== NAD-dependent protein lipoamidase sirtuin-4, mitochondrial (SIRT4) in Homo sapiens ==

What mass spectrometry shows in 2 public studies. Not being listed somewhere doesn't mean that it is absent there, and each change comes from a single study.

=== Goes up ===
* day 1 vs day 0 of neuronal differentiation [H9 human embryonic stem cells differentiating into induced neurons by NGN2 induction]: 1.7× (n=2)
* day 2 vs day 0 of neuronal differentiation [H9 human embryonic stem cells differentiating into induced neurons by NGN2 induction]: 2.6× (n=2)
* day 4 vs day 0 of neuronal differentiation [H9 human embryonic stem cells differentiating into induced neurons by NGN2 induction]: 1.8× (n=2)
* day 6 vs day 0 of neuronal differentiation [H9 human embryonic stem cells differentiating into induced neurons by NGN2 induction]: 1.8× (n=2)
* day 8 vs day 0 of neuronal differentiation [H9 human embryonic stem cells differentiating into induced neurons by NGN2 induction]: 1.5× (n=2)

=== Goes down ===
* 10 µM TBBPA vs DMSO (8 days) [in vitro differentiated human SGBS adipocytes]: quantified only in DMSO 8 days (n=4)
* 10 µM TCBPA vs DMSO (8 days) [in vitro differentiated human SGBS adipocytes]: 2.1× (n=4)